## Tc00.1047053504167.40 (Ubiquitin fusion degradation protein, putative), Trypanosoma cruzi

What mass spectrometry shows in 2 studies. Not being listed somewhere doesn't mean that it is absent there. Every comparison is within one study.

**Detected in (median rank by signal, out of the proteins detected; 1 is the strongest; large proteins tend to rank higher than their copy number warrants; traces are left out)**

- amastigotes; rank 1000 of 4700 (1 study)
- trypomastigotes; rank 1100 of 3400 (1 study)
- epimastigotes; rank 1900 of 7500 (1 study)
- cultured cells (Trypanosoma cruzi with Rattus norvegicus); rank 2000 of 3100 (1 study)
- cultured cells; rank 2200 of 3200 (1 study)